== cyk-7, Cytokinesis defective protein 7, Caenorhabditis elegans [P34325] ==

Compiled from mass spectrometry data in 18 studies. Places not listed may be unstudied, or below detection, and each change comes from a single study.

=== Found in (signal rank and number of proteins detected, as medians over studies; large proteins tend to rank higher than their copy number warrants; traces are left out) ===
- gonad; no. 980 of 2500 (1 study)
- adult worm; no. 1100 of 1900 (1 study)
- whole organism; no. 2000 of 4800 (4 studies, 1700 to 3300)
- whole body; no. 2300 of 5200 (6 studies, 1300 to 3300)
- whole animal; no. 2400 of 5500 (2 studies, 1100 to 3600)
- L4 larva; no. 3100 of 6000 (1 study)
- young adult; no. 3200 of 4900 (1 study)

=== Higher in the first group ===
- single whole adult Caenorhabditis elegans worms | adult day 10 vs adult day 1 | 3-fold (n=10)
- single whole adult Caenorhabditis elegans worms | adult day 10 vs adult day 5 | 3.1-fold (n=10)
- whole 4-day-old adult Caenorhabditis elegans EG1285 unc-47p::GFP GABAergic reporter worms | 200 µg/mL silica nanoparticles vs water mock control | 1.6-fold (n=6)

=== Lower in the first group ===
- insoluble protein aggregates from Caenorhabditis elegans | day 6 vs day 0, wild type | quantified only in wt D0 (n=3)
- whole adult C. elegans worms | day 5 vs day 1 of adulthood, wild type | 2.6-fold (n=4)

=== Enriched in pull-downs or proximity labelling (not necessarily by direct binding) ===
- streptavidin pull-downs from young adult Caenorhabditis elegans with transgenes expressed in body wall muscle | UNC-45-miniTurbo proximity labelling vs muscle cytosolic TurboID | quantified only in UNC-45 miniTurbo (n=5)

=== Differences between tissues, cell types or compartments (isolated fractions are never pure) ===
- Caenorhabditis elegans | gonad vs intestine, tissue pooled from five worms | 32-fold higher (n=4)